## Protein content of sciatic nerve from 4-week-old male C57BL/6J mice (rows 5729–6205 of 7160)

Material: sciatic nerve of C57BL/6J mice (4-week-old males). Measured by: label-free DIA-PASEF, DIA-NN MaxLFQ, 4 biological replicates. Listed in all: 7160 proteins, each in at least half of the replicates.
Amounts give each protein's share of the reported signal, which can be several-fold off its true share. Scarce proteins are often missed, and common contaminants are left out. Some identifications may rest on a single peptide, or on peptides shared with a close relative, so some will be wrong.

Mrps14: 5.8 ppm; Hdac10: 5.8 ppm; Irf2bp1: 5.8 ppm; Mettl16: 5.8 ppm; Rcor3: 5.8 ppm; Cyp2s1: 5.8 ppm; Zdhhc5: 5.8 ppm; Cldn12: 5.8 ppm; Bin3: 5.8 ppm; Plekha6: 5.8 ppm; Arhgap45: 5.8 ppm.
Rims3: 5.8 ppm; Toe1: 5.8 ppm; St6gal1: 5.8 ppm; Ephb4: 5.8 ppm; Fam107b: 5.8 ppm; Rxrb: 5.8 ppm; Mblac1: 5.8 ppm; Kdr: 5.8 ppm; Fbxw8: 5.8 ppm; Pik3cb: 5.8 ppm; Ltbp1: 5.7 ppm.
Nemp1: 5.7 ppm; Arhgap42: 5.7 ppm; Smpd1: 5.7 ppm; Unk: 5.7 ppm; Prmt9: 5.7 ppm; Ap4m1: 5.7 ppm; Dgat1: 5.7 ppm; Stard4: 5.7 ppm; Gm5571: 5.7 ppm; Dagla: 5.7 ppm; Man2a2: 5.7 ppm.
Sharpin: 5.7 ppm; Tmem38b: 5.7 ppm; Wdr41: 5.7 ppm; Spg21: 5.7 ppm; Rfc3: 5.7 ppm; Cacna2d2: 5.7 ppm; Slc35f6: 5.7 ppm, found in 3 of 4; Zc3hc1: 5.7 ppm; Galnt17: 5.7 ppm; Rbpj: 5.7 ppm; Tab3: 5.7 ppm.
Irak1: 5.7 ppm; Tbl1xr1: 5.7 ppm; Gfod1: 5.7 ppm, found in 3 of 4; Foxk2: 5.7 ppm; Pigu: 5.6 ppm; Pum3: 5.6 ppm; Trmu: 5.6 ppm; Smg6: 5.6 ppm; Anapc7: 5.6 ppm; Mbd3: 5.6 ppm; Sfrp1: 5.6 ppm.
Arhgap29: 5.6 ppm; Pkdrej: 5.6 ppm, found in 3 of 4; Pptc7: 5.6 ppm; Nars2: 5.6 ppm, found in 3 of 4; Uqcr11: 5.6 ppm; Coq3: 5.6 ppm; Sft2d2: 5.6 ppm; Gigyf1: 5.6 ppm; Rhoj: 5.6 ppm; Apaf1: 5.6 ppm; Thsd4: 5.6 ppm.
Cnot10: 5.6 ppm; Ppp1r3f: 5.6 ppm; Bloc1s3: 5.5 ppm; Ankrd27: 5.5 ppm; Plod2: 5.5 ppm; Crnkl1: 5.5 ppm; Dpf2: 5.5 ppm; Mmp15: 5.5 ppm; Tk2: 5.5 ppm; Mtmr3: 5.5 ppm; Lyar: 5.5 ppm.
Brd2: 5.5 ppm; Lrrc8d: 5.5 ppm; Dcaf6: 5.5 ppm; Ireb2: 5.5 ppm; Prmt7: 5.5 ppm; Ptk2b: 5.5 ppm; Def6: 5.5 ppm; Foxk1: 5.5 ppm; Men1: 5.5 ppm; Cyp7b1: 5.5 ppm; mt-Co3: 5.5 ppm.
Taf6: 5.5 ppm; Sgpp1: 5.5 ppm; Dtx3l: 5.5 ppm; Ndufv3: 5.5 ppm; Hmgn2: 5.5 ppm; Fzd7: 5.4 ppm; Trmt61a: 5.4 ppm; Ctso: 5.4 ppm; Bicc1: 5.4 ppm; Kat8: 5.4 ppm, found in 3 of 4; Cobl: 5.4 ppm.
Ncor2: 5.4 ppm; Alg3: 5.4 ppm; Timmdc1: 5.4 ppm; Gtf2a1: 5.4 ppm; Dars2: 5.4 ppm; Dtnb: 5.4 ppm; Ryr1: 5.4 ppm; Tp53rk: 5.4 ppm; Syt4: 5.4 ppm; Nrn1: 5.4 ppm; Antkmt: 5.4 ppm.
Itga9: 5.4 ppm; Krit1: 5.4 ppm; Pkp4: 5.4 ppm; Psmg4: 5.4 ppm; Fabp7: 5.4 ppm; Sbno1: 5.4 ppm; Rcan3: 5.4 ppm; Podxl: 5.4 ppm; Jam2: 5.4 ppm; Znf638: 5.4 ppm; Ppp2r1b: 5.4 ppm.
Micall1: 5.4 ppm; Gdpd5: 5.4 ppm, found in 3 of 4; Haghl: 5.4 ppm; Chac2: 5.4 ppm; Mrps24: 5.4 ppm; Mcrip1: 5.4 ppm; Pisd: 5.4 ppm; Cpxm1: 5.4 ppm; Glmn: 5.3 ppm; Ltf: 5.3 ppm, found in 3 of 4; Ipo8: 5.3 ppm.
Rabepk: 5.3 ppm; Rnaset2a/Rnaset2b: 5.3 ppm; Arhgap32/Arhgap33: 5.3 ppm; Nmd3: 5.3 ppm; Reln: 5.3 ppm; Rab28: 5.3 ppm; Gpr108: 5.3 ppm, found in 3 of 4; Dnlz: 5.3 ppm, found in 3 of 4; Rit2: 5.3 ppm; Prr33: 5.3 ppm, found in 2 of 4; Usp46: 5.3 ppm.
Ndufa3: 5.3 ppm; Iap: 5.3 ppm; Slc2a4: 5.3 ppm; Olfm1: 5.3 ppm; Taf7: 5.3 ppm; Plekhg3: 5.3 ppm; Pih1d1: 5.3 ppm; Snx13: 5.3 ppm; Nifk: 5.3 ppm; Nup188: 5.3 ppm; Armcx2: 5.3 ppm.
Hdac4: 5.3 ppm; Ubl7: 5.3 ppm; Polr1d: 5.3 ppm; Ift140: 5.3 ppm; Dhps: 5.2 ppm; Srd5a3: 5.2 ppm; Smpdl3b: 5.2 ppm; Atp11c: 5.2 ppm; Mrps7: 5.2 ppm; Alpl: 5.2 ppm; Mrps25: 5.2 ppm.
Nubp1: 5.2 ppm; Eif2d: 5.2 ppm; Sgk3: 5.2 ppm, found in 3 of 4; Stk26: 5.2 ppm; Mcat: 5.2 ppm; Samd4b: 5.2 ppm; Zer1: 5.2 ppm; Rpl7l1: 5.2 ppm; Ints1: 5.2 ppm; Macrod2: 5.2 ppm; Tstd3: 5.2 ppm.
Cdc42ep2: 5.2 ppm; Tspan14: 5.2 ppm; Parp14: 5.2 ppm; Trip4: 5.2 ppm; Adal: 5.2 ppm; Nat9: 5.2 ppm; Gch1: 5.1 ppm; Tmem143: 5.1 ppm; Kdm3b: 5.1 ppm; Klhl22: 5.1 ppm; Ube2l6: 5.1 ppm.
Syde1: 5.1 ppm; Fnbp1l: 5.1 ppm; Aplp1: 5.1 ppm; Cd74: 5.1 ppm; Mcm5: 5.1 ppm; Tbc1d7: 5.1 ppm; Senp7: 5.1 ppm; Traf7: 5.1 ppm; Ryr2: 5.1 ppm; Emg1: 5.1 ppm; Grwd1: 5.1 ppm.
Map3k5: 5.1 ppm; Birc2: 5.1 ppm; Dennd2b: 5.1 ppm; Mre11: 5.1 ppm; Fuca2: 5.1 ppm, found in 3 of 4; Prpf39: 5.1 ppm; Polr2i: 5.1 ppm; Wdr43: 5.1 ppm; Polb: 5.1 ppm; Map3k7: 5.1 ppm; Pars2: 5.1 ppm.
Cnot11: 5.1 ppm; Phyh: 5.1 ppm; Sema4d: 5.1 ppm; Mrps21: 5.1 ppm; Rasl12: 5.1 ppm; Vrk3: 5.1 ppm; Txnip: 5.1 ppm; Pank3: 5 ppm; Rtn2: 5 ppm; Raf1: 5 ppm; Ring1: 5 ppm.
Pogz: 5 ppm; Pold1: 5 ppm; Rfc4: 5 ppm; Cgref1: 5 ppm; Gid8: 5 ppm; Atp2c1: 5 ppm; Trmt6: 5 ppm; Slc25a36: 5 ppm; Rbm4b: 5 ppm; Wapl: 5 ppm; Rmc1: 5 ppm.
Ddx20: 5 ppm; Prkar1b: 5 ppm; Clcn4: 5 ppm; Fundc1: 5 ppm; Garnl3: 5 ppm; Ppil3: 5 ppm; Prag1: 5 ppm; Tmem177: 5 ppm; Ifi30: 5 ppm; Satb1: 5 ppm; Setd1a: 5 ppm.
Nup62: 5 ppm; Ap5b1: 5 ppm; Sympk: 5 ppm; Nhsl2: 5 ppm; Pgpep1: 5 ppm, found in 3 of 4; Exosc10: 5 ppm; Cthrc1: 5 ppm; Scn8a: 5 ppm; Abl2: 5 ppm; Dusp22: 5 ppm; Pcsk7: 5 ppm, found in 3 of 4.
Nmt2: 4.9 ppm; Uri1: 4.9 ppm; Kctd10: 4.9 ppm; Cdk17: 4.9 ppm; Wiz: 4.9 ppm; Srp19: 4.9 ppm; Tmem135: 4.9 ppm, found in 3 of 4; Khnyn: 4.9 ppm; Snx19: 4.9 ppm; Met: 4.9 ppm; Tom1l1: 4.9 ppm.
Wdr12: 4.9 ppm; Vav2: 4.9 ppm; Plcxd3: 4.9 ppm; Serinc3: 4.9 ppm, found in 3 of 4; Dgkd: 4.9 ppm; Micu2: 4.9 ppm; Cdk9: 4.9 ppm; Znf276: 4.9 ppm; Fam120b: 4.9 ppm; Tsen34: 4.9 ppm; Rdh10: 4.9 ppm.
GaskbB: 4.9 ppm; Lpgat1: 4.9 ppm; Cd93: 4.9 ppm; Dph6: 4.9 ppm; Minpp1: 4.9 ppm; Pard3b: 4.8 ppm; Bace2: 4.8 ppm; Naa20: 4.8 ppm; Ccdc167: 4.8 ppm; Mob3a: 4.8 ppm; Smoc1: 4.8 ppm.
Tab2: 4.8 ppm; Stard8: 4.8 ppm, found in 2 of 4; Cblb: 4.8 ppm; Mndal: 4.8 ppm; Edem3: 4.8 ppm; Nanp: 4.8 ppm; Slc17a6: 4.8 ppm; Uck2: 4.8 ppm; Ifngr1: 4.8 ppm, found in 3 of 4; Prex1: 4.8 ppm; Lpcat4: 4.8 ppm.
Exosc1: 4.8 ppm; Dnttip1: 4.8 ppm; Lzts2: 4.8 ppm; Pbld1: 4.8 ppm; Calcrl: 4.8 ppm; Gramd4: 4.8 ppm; Egr2: 4.8 ppm; Ppp2r2b/Ppp2r2c/Ppp2r2d: 4.8 ppm, found in 2 of 4; Pex6: 4.8 ppm; Ppp2cb: 4.8 ppm; Clcn3/Clcn4/Clcn5: 4.8 ppm.
Chd2/Chd8/Chd9: 4.8 ppm; Apobec2: 4.8 ppm; Fggy: 4.8 ppm; Pgbd5: 4.8 ppm; Ttc21b: 4.8 ppm; Elf1: 4.8 ppm; Casp7: 4.8 ppm; Rapgef4: 4.8 ppm; Coq4: 4.7 ppm; Smc2: 4.7 ppm; Serpini1: 4.7 ppm.
Lrrn1: 4.7 ppm; Osmr: 4.7 ppm; Svep1: 4.7 ppm; Smug1: 4.7 ppm; Rhof: 4.7 ppm; Mrps11: 4.7 ppm; Ap3m2: 4.7 ppm; Fbxo30: 4.7 ppm; Sema4g: 4.7 ppm; Nvl: 4.7 ppm; Cln8: 4.7 ppm.
Sfrp4: 4.7 ppm; Myoz3: 4.7 ppm, found in 2 of 4; Timm13: 4.7 ppm; Myo1g: 4.6 ppm; Ift27: 4.6 ppm; Sugp1: 4.6 ppm; Fam76b: 4.6 ppm; Ift74: 4.6 ppm; Sh3bp1: 4.6 ppm; Mettl2: 4.6 ppm; Cdip1: 4.6 ppm.
Kdm1a: 4.6 ppm; Ythdf2: 4.6 ppm; Rnf7: 4.6 ppm; Ndc1: 4.6 ppm; Stk16: 4.6 ppm; Pex7: 4.6 ppm; Vasn: 4.6 ppm; Tbc1d20: 4.6 ppm; Casp9: 4.6 ppm; Cdh3: 4.6 ppm; Ncoa1: 4.6 ppm.
Kxd1: 4.6 ppm; Zfyve26: 4.6 ppm; Stambpl1: 4.6 ppm; Abhd3: 4.6 ppm; Ncoa2: 4.6 ppm; Nrbf2: 4.6 ppm; Acsbg1: 4.6 ppm; Gatb: 4.6 ppm; Fbp2: 4.6 ppm; Ttbk1: 4.6 ppm; Lrrc14: 4.6 ppm.
Sema5a: 4.6 ppm; Nek3: 4.6 ppm; Pbx3: 4.6 ppm; Abcb4: 4.6 ppm, found in 2 of 4; Sh3gl3: 4.5 ppm; Rbl2: 4.5 ppm; Nnmt: 4.5 ppm; Nubpl: 4.5 ppm; Acss3: 4.5 ppm; Gorab: 4.5 ppm; Ntrk1: 4.5 ppm.
Nat10: 4.5 ppm; Rmnd1: 4.5 ppm; Bloc1s5: 4.5 ppm; Fgd5: 4.5 ppm; Slc22a23: 4.5 ppm; Fig4: 4.5 ppm; Dsp: 4.5 ppm, found in 3 of 4; Patj: 4.5 ppm; Gstm4: 4.5 ppm; Ufsp1: 4.5 ppm; Rassf8: 4.5 ppm.
Coa3: 4.5 ppm; Mapk7: 4.5 ppm; Tes: 4.5 ppm; Cln5: 4.5 ppm; Mttp: 4.5 ppm; Gp1bb: 4.5 ppm, found in 3 of 4; Dok4: 4.5 ppm; Shroom3: 4.5 ppm; Ggt1: 4.5 ppm; Smcr8: 4.5 ppm; Tsc1: 4.5 ppm.
Frmd3: 4.5 ppm; Ddx18: 4.5 ppm; Amigo1: 4.5 ppm; Rcor1: 4.4 ppm; Zdhhc2: 4.4 ppm; Znf622: 4.4 ppm, found in 3 of 4; Cdc40: 4.4 ppm; Rapsn: 4.4 ppm; Rnf157: 4.4 ppm, found in 3 of 4; Rdh12: 4.4 ppm, found in 3 of 4; Bbs2: 4.4 ppm.
Dync2h1: 4.4 ppm; Ppp1r1b: 4.4 ppm; Sidt2: 4.4 ppm; Spen: 4.4 ppm; Cachd1: 4.4 ppm; Itga2b: 4.4 ppm, found in 3 of 4; H2-Eb1: 4.4 ppm, found in 3 of 4; Atpaf2: 4.4 ppm; Dapk2: 4.4 ppm; Ntpcr: 4.4 ppm; Tdg: 4.4 ppm.
Aktip: 4.4 ppm; Ccdc3: 4.4 ppm; Plxdc1: 4.4 ppm; Tgtp1/Tgtp2: 4.4 ppm; Ttc28: 4.4 ppm; Ppil2: 4.4 ppm; Scarf2: 4.4 ppm; Mcm6: 4.4 ppm; Slc6a1: 4.4 ppm; Dyrk1a: 4.4 ppm; Gab2: 4.4 ppm.
Anxa8: 4.4 ppm; Eif4e2: 4.4 ppm; Xirp1: 4.3 ppm; Phyhd1: 4.3 ppm; Ndufaf5: 4.3 ppm; Plpp1: 4.3 ppm; Cbwd1: 4.3 ppm; Serpina7: 4.3 ppm; Keap1: 4.3 ppm; Mrps16: 4.3 ppm; Trim21: 4.3 ppm.
Urm1: 4.3 ppm, found in 3 of 4; Tmem9: 4.3 ppm; Ints3: 4.3 ppm; Pde4dip: 4.3 ppm, found in 3 of 4; Ctc1: 4.3 ppm; Fv4: 4.3 ppm; Ndufa4l2: 4.3 ppm; Tubal3: 4.3 ppm; Syt7: 4.3 ppm; F8a1: 4.3 ppm; Nudt8: 4.3 ppm.
Agmo: 4.3 ppm; Fam234b: 4.3 ppm; Nckap1l: 4.3 ppm; Lyz1: 4.3 ppm; Rgs19: 4.3 ppm, found in 3 of 4; Pick1: 4.3 ppm; Phip: 4.3 ppm; Arhgef37: 4.3 ppm; Mib2: 4.3 ppm; Smyd1: 4.3 ppm, found in 2 of 4; Rrs1: 4.3 ppm.
Gas1: 4.3 ppm; Sgsm1: 4.3 ppm; Proc: 4.3 ppm; Gabpb2: 4.3 ppm; Ube2e2/Ube2e3: 4.3 ppm; Gpsm2: 4.3 ppm; Mocs1: 4.3 ppm; Atp11a: 4.2 ppm; Iqcb1: 4.2 ppm; Tle5: 4.2 ppm; Tfe3: 4.2 ppm.
Tbc1d2b: 4.2 ppm; Inpp5d: 4.2 ppm; Ankrd28: 4.2 ppm; Ppp4r4: 4.2 ppm.